# ska Streptokinase A in Streptococcus pyogenes

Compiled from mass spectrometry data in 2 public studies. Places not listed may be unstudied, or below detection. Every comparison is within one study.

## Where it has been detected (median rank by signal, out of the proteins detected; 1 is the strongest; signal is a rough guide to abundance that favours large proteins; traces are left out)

cultured cells  rank 550 of 1200 (1 study)

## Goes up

yebC deletion vs wild type, mid-logarithmic phase, in Streptococcus pyogenes SF370 (M1 GAS) cells grown in THY medium: 13× (n=3)
yebC deletion vs yebC-complemented deletion strain, mid-logarithmic phase, in Streptococcus pyogenes SF370 (M1 GAS) cells grown in THY medium: 2.9× (n=3)